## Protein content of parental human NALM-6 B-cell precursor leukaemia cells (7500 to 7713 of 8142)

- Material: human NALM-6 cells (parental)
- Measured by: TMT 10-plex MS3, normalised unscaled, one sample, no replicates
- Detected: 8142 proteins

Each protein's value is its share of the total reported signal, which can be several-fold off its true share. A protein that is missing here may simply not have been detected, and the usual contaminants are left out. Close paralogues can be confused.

SS18-like protein 2 (SS18L2): 5.5 ppm; Integrin beta-3 (ITGB3): 5.5 ppm; Cyclin-dependent kinase 14 (CDK14): 5.5 ppm; membrane associated ring-CH-type finger 6 (GENCDS_ENST00000274140.9): 5.5 ppm; Short coiled-coil protein (SCOC): 5.5 ppm; Eukaryotic translation initiation factor 5A-2 (EIF5A2): 5.5 ppm; BTB/POZ domain-containing protein 10 (BTBD10): 5.5 ppm; Cdc42 effector protein 1 (CDC42EP1): 5.5 ppm; DNA polymerase theta (POLQ): 5.5 ppm; Cryptochrome-2 (CRY2): 5.5 ppm; Platelet-derived growth factor receptor beta (PDGFRB): 5.5 ppm; family with sequence similarity 104 member A (FAM104A): 5.5 ppm; Krueppel-like factor 3 (KLF3): 5.5 ppm; Zinc finger protein 317 (ZNF317): 5.5 ppm; FAD-dependent oxidoreductase domain-containing protein 2 (FOXRED2): 5.5 ppm; Dixin (DIXDC1): 5.5 ppm; Kalirin (KALRN): 5.5 ppm; Solute carrier family 35 member E1 (SLC35E1): 5.5 ppm; Endonuclease V (ENDOV): 5.5 ppm; Ankyrin repeat and BTB/POZ domain-containing protein 1 (ABTB1): 5.4 ppm.
Putative E3 ubiquitin-protein ligase UNKL (UNKL): 5.4 ppm; CD82 antigen (CD82): 5.4 ppm; Zinc finger protein 485 (ZNF485): 5.4 ppm; Transforming growth factor beta regulator 1 (TBRG1): 5.4 ppm; Rhomboid-related protein 4 (RHBDD1): 5.4 ppm; Solute carrier family 25 member 16 (SLC25A16): 5.4 ppm; Homeobox protein SIX5 (SIX5): 5.4 ppm; E3 ubiquitin-protein ligase RNF216 (RNF216): 5.4 ppm; Selenoprotein W (SELENOW): 5.4 ppm; N-glycosylase/DNA lyase (OGG1): 5.4 ppm; Zinc finger protein 275 (ZNF275): 5.4 ppm; Protease-associated domain-containing protein 1 (PRADC1): 5.4 ppm; Solute carrier organic anion transporter family member 4A1 (SLCO4A1): 5.4 ppm; Zinc finger matrin-type protein 5 (ZMAT5): 5.4 ppm; Protein PML (PML): 5.4 ppm; Uncharacterized aarF domain-containing protein kinase 5 (ADCK5): 5.3 ppm; AL139300.1: 5.3 ppm; Tetratricopeptide repeat protein 31 (TTC31): 5.3 ppm; Beclin 1-associated autophagy-related key regulator (ATG14): 5.3 ppm; DNA repair protein XRCC3 (XRCC3): 5.3 ppm.
Neurocalcin-delta (NCALD): 5.3 ppm; Calsyntenin-1 (CLSTN1): 5.3 ppm; Ras-related protein Rab-27B (RAB27B): 5.3 ppm; Growth arrest and DNA damage-inducible protein GADD45 alpha (GADD45A): 5.3 ppm; NADH-ubiquinone oxidoreductase chain 4 (MT-ND4): 5.3 ppm; Tubulin beta-1 chain (TUBB1): 5.3 ppm; Cellular tumor antigen p53 (TP53): 5.3 ppm; Golgin-45 (BLZF1): 5.3 ppm; Transcription factor E2F5 (E2F5): 5.3 ppm; Uracil phosphoribosyltransferase homolog (UPRT): 5.3 ppm; Histone H4 transcription factor (HINFP): 5.3 ppm; Dual specificity protein kinase CLK4 (CLK4): 5.3 ppm; N(6)-adenine-specific methyltransferase METTL4 (METTL4): 5.3 ppm; Phospholipid-transporting ATPase ID (ATP8B2): 5.3 ppm; 5'-AMP-activated protein kinase subunit beta-2 (PRKAB2): 5.3 ppm; Calcium/calmodulin-dependent protein kinase kinase 1 (CAMKK1): 5.3 ppm; Guanine nucleotide-binding protein G(I)/G(S)/G(O) subunit gamma-10 (GNG10): 5.3 ppm; Alpha-1,6-mannosylglycoprotein 6-beta-N-acetylglucosaminyltransferase A (MGAT5): 5.3 ppm; Complement factor H (CFH): 5.3 ppm; von Hippel-Lindau disease tumor suppressor (VHL): 5.3 ppm.
Circadian clock protein PASD1 (PASD1): 5.3 ppm; Zinc finger protein 552 (ZNF552): 5.3 ppm; UBA-like domain-containing protein 2 (UBALD2): 5.3 ppm; CCAAT/enhancer-binding protein gamma (CEBPG): 5.3 ppm; Uncharacterized protein C6orf47 (C6orf47): 5.2 ppm; Zinc finger protein 548 (ZNF548): 5.2 ppm; BTB/POZ domain-containing protein KCTD21 (KCTD21): 5.2 ppm; Transcription factor Jun (JUN): 5.2 ppm; Retinol-binding protein 5 (RBP5): 5.2 ppm; DnaJ homolog subfamily C member 24 (DNAJC24): 5.2 ppm; Phosphatidylinositol-3,5-bisphosphate 3-phosphatase MTMR4 (MTMR4): 5.2 ppm; Tetraspanin-17 (TSPAN17): 5.2 ppm; Polyamine-transporting ATPase 13A2 (ATP13A2): 5.2 ppm; F-box/LRR-repeat protein 4 (FBXL4): 5.2 ppm; Hsap38.chr13.80153078.80154631.+: 5.2 ppm; G1/S-specific cyclin-E2 (CCNE2): 5.2 ppm; RANBP2-like and GRIP domain-containing protein 1 (RGPD1): 5.2 ppm; SRR1-like protein (SRRD): 5.2 ppm; Segment polarity protein dishevelled homolog DVL-1 (DVL1): 5.2 ppm; Thymidine kinase 2, mitochondrial (TK2): 5.2 ppm.
Transmembrane protein 9B (TMEM9B): 5.2 ppm; Glutathione hydrolase 7 (GGT7): 5.2 ppm; Mediator of RNA polymerase II transcription subunit 31 (MED31): 5.2 ppm; Tectonin beta-propeller repeat-containing protein 2 (TECPR2): 5.2 ppm; Phospholipase ABHD3 (ABHD3): 5.2 ppm; Alpha-protein kinase 1 (ALPK1): 5.2 ppm; chromosome 1 open reading frame 109 (C1orf109): 5.1 ppm; Mastermind-like protein 2 (MAML2): 5.1 ppm; SH3 domain-binding glutamic acid-rich protein (SH3BGR): 5.1 ppm; Zinc finger protein 397 (ZNF397): 5.1 ppm; Alpha-crystallin B chain (CRYAB): 5.1 ppm; AC067968.1: 5.1 ppm; Mitogen-activated protein kinase 12 (MAPK12): 5.1 ppm; Death effector domain-containing protein (DEDD): 5.1 ppm; Pre-B lymphocyte protein 3 (VPREB3): 5.1 ppm; ATP synthase F(0) complex subunit f, mitochondrial (ATP5MF): 5.1 ppm; Peroxynitrite isomerase THAP4 (THAP4): 5.1 ppm; Metallo-beta-lactamase domain-containing protein 1 (MBLAC1): 5.1 ppm; Putative MORF4 family-associated protein 1-like protein UPP (AC093323.1): 5.1 ppm; Cytosolic phospholipase A2 (PLA2G4A): 5.1 ppm.
Zinc finger protein 445 (ZNF445): 5.1 ppm; Cytokine receptor common subunit gamma (IL2RG): 5.1 ppm; Pleckstrin homology domain-containing family F member 1 (PLEKHF1): 5.1 ppm; Protocadherin Fat 1 (FAT1): 5.1 ppm; Ganglioside-induced differentiation-associated protein 1 (GDAP1): 5.1 ppm; Alpha-ketoglutarate-dependent dioxygenase alkB homolog 7, mitochondrial (ALKBH7): 5.1 ppm; F-box/LRR-repeat protein 17 (FBXL17): 5 ppm; Metalloreductase STEAP3 (STEAP3): 5 ppm; NACHT, LRR and PYD domains-containing protein 1 (NLRP1): 5 ppm; Bone marrow stromal antigen 2 (BST2): 5 ppm; Calcium/calmodulin-dependent protein kinase type 1 (CAMK1): 5 ppm; Uncharacterized protein KIAA0040 (KIAA0040): 5 ppm; Eukaryotic peptide chain release factor GTP-binding subunit ERF3B (GSPT2): 5 ppm; ADAMTS-like protein 4 (ADAMTSL4): 5 ppm; Zinc finger protein 667 (ZNF667): 5 ppm; SH2 domain-containing adapter protein B (SHB): 5 ppm; ETS translocation variant 3 (ETV3): 5 ppm; CST complex subunit CTC1 (CTC1): 5 ppm; Coiled-coil domain-containing protein 167 (CCDC167): 5 ppm; MFS-type transporter SLC18B1 (SLC18B1): 4.9 ppm.
Protein KRBA1 (KRBA1): 4.9 ppm; TIR domain-containing adapter molecule 1 (TICAM1): 4.9 ppm; AC079594.2: 4.9 ppm; Myotubularin-related protein 13 (SBF2): 4.9 ppm; Zinc finger protein 707 (ZNF707): 4.9 ppm; AP-5 complex subunit sigma-1 (AP5S1): 4.9 ppm; Sodium/bile acid cotransporter 7 (SLC10A7): 4.9 ppm; IQ domain-containing protein C (IQCC): 4.9 ppm; family with sequence similarity 69 member B (FAM69B): 4.9 ppm; Protein FAM83H (FAM83H): 4.9 ppm; E3 ubiquitin-protein ligase Topors (TOPORS): 4.9 ppm; Zinc finger protein 335 (ZNF335): 4.9 ppm; Biorientation of chromosomes in cell division protein 1 (BOD1): 4.9 ppm; F-box only protein 33 (FBXO33): 4.8 ppm; Oxidoreductase-like domain-containing protein 1 (OXLD1): 4.8 ppm; Chondroitin sulfate synthase 1 (CHSY1): 4.8 ppm; E3 ubiquitin-protein ligase HACE1 (HACE1): 4.8 ppm; General transcription factor II-I repeat domain-containing protein 1 (GTF2IRD1): 4.8 ppm; Phosphatidylinositol N-acetylglucosaminyltransferase subunit H (PIGH): 4.8 ppm; Protein ABHD15 (ABHD15): 4.8 ppm.
AC138894.1: 4.8 ppm; Transmembrane protein 59 (TMEM59): 4.8 ppm; Zinc finger protein 580 (ZNF580): 4.8 ppm; Transmembrane protein 35B (TMEM35B): 4.8 ppm; Interferon-induced transmembrane protein 3 (IFITM3): 4.8 ppm; Armadillo repeat-containing protein 7 (ARMC7): 4.8 ppm; Kinesin-like protein KIF2B (KIF2B): 4.8 ppm; Dual specificity protein phosphatase CDC14A (CDC14A): 4.8 ppm; Broad substrate specificity ATP-binding cassette transporter ABCG2 (ABCG2): 4.7 ppm; Solute carrier family 15 member 4 (SLC15A4): 4.7 ppm; Protein CREG1 (CREG1): 4.7 ppm; Coiled-coil domain-containing protein 18 (CCDC18): 4.7 ppm; Voltage-gated inwardly rectifying potassium channel KCNH2 (KCNH2): 4.7 ppm; Coiled-coil domain-containing protein 28B (CCDC28B): 4.7 ppm; Ubiquitin carboxyl-terminal hydrolase 30 (USP30): 4.7 ppm; Zinc finger protein 414 (ZNF414): 4.7 ppm; Intercellular adhesion molecule 4 (ICAM4): 4.7 ppm; Anoctamin-8 (ANO8): 4.7 ppm; Cancer/testis antigen 55 (CT55): 4.7 ppm; DnaJ homolog subfamily C member 14 (DNAJC14): 4.7 ppm.
NF-kappa-B inhibitor-like protein 1 (NFKBIL1): 4.7 ppm; Transcription factor SOX-4 (SOX4): 4.7 ppm; Zinc finger and BTB domain-containing protein 5 (ZBTB5): 4.7 ppm; 2-hydroxyacylsphingosine 1-beta-galactosyltransferase (UGT8): 4.7 ppm; Alpha/beta-tubulin-N-acetyltransferase 9 (NAT9): 4.7 ppm; F-box only protein 31 (FBXO31): 4.7 ppm; Zinc finger protein 443 (ZNF443): 4.7 ppm; Biotinidase (BTD): 4.6 ppm; Vitamin K-dependent protein S (PROS1): 4.6 ppm; UDP-galactose translocator (SLC35A2): 4.6 ppm; Zinc finger protein 235 (ZNF235): 4.6 ppm; Jun dimerization protein 2 (JDP2): 4.6 ppm; AP000295.1: 4.6 ppm; Protein moonraker (KIAA0753): 4.6 ppm; Tumor necrosis factor receptor superfamily member 1B (TNFRSF1B): 4.6 ppm; Zinc finger protein 672 (ZNF672): 4.6 ppm; AP-4 complex accessory subunit RUSC1 (RUSC1): 4.6 ppm; T-complex protein 1 subunit zeta-2 (CCT6B): 4.6 ppm; Chondroitin sulfate N-acetylgalactosaminyltransferase 2 (CSGALNACT2): 4.6 ppm; Period circadian protein homolog 3 (PER3): 4.6 ppm.
Mitoguardin 1 (MIGA1): 4.6 ppm; Interferon-stimulated gene 20 kDa protein (ISG20): 4.6 ppm; Forkhead box protein M1 (FOXM1): 4.6 ppm; Maturin (MTURN): 4.6 ppm; AC105001.2: 4.6 ppm; 5'-AMP-activated protein kinase subunit gamma-2 (PRKAG2): 4.6 ppm; Son of sevenless homolog 2 (SOS2): 4.5 ppm; Basic helix-loop-helix domain-containing protein USF3 (USF3): 4.5 ppm; EF-hand domain-containing protein D1 (EFHD1): 4.5 ppm; LisH domain-containing protein ARMC9 (ARMC9): 4.5 ppm; Signal peptide peptidase-like 2A (SPPL2A): 4.5 ppm; Isoaspartyl peptidase/L-asparaginase (ASRGL1): 4.5 ppm; E3 ubiquitin-protein ligase RNF8 (RNF8): 4.5 ppm; Glycine dehydrogenase (decarboxylating), mitochondrial (GLDC): 4.5 ppm; SID1 transmembrane family member 2 (SIDT2): 4.5 ppm; UBX domain-containing protein 2A (UBXN2A): 4.5 ppm; Maestro heat-like repeat-containing protein family member 1 (MROH1): 4.5 ppm; Intraflagellar transport protein 46 homolog (IFT46): 4.5 ppm; methyltransferase like 7B (METTL7B): 4.5 ppm; Transmembrane protein 143 (TMEM143): 4.5 ppm.
NEDD4-binding protein 2-like 2 (N4BP2L2): 4.5 ppm; chromosome 4 open reading frame 3 (C4orf3): 4.5 ppm; TBC1 domain family member 25 (TBC1D25): 4.4 ppm; Xylosyltransferase 1 (XYLT1): 4.4 ppm; E3 ubiquitin-protein ligase Midline-1 (MID1): 4.4 ppm; Amyloid-beta A4 precursor protein-binding family A member 1 (APBA1): 4.4 ppm; Interleukin-18 (IL18): 4.4 ppm; Transmembrane protein 161B (TMEM161B): 4.4 ppm; BEN domain-containing protein 5 (BEND5): 4.4 ppm; WD repeat and FYVE domain-containing protein 2 (WDFY2): 4.4 ppm; E3 ubiquitin-protein ligase MIB2 (MIB2): 4.4 ppm; Ceramide synthase 4 (CERS4): 4.4 ppm; E3 ubiquitin-protein ligase TRIM9 (TRIM9): 4.4 ppm; DCC-interacting protein 13-beta (APPL2): 4.4 ppm.